## Mus musculus Mtnd3

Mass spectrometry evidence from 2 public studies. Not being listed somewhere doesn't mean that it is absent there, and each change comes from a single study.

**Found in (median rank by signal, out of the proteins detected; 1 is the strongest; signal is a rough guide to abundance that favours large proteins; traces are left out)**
* sciatic nerve	no. 3000 of 6800 (2 studies, 2900 to 3200)

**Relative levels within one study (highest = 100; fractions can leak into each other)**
* dorsal spinal cord 100, sciatic nerve 54, dorsal root ganglion 24, paw skin 13

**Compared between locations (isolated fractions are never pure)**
* dorsal spinal cord vs dorsal root ganglia, in Mus musculus: 4.2x higher (n=6)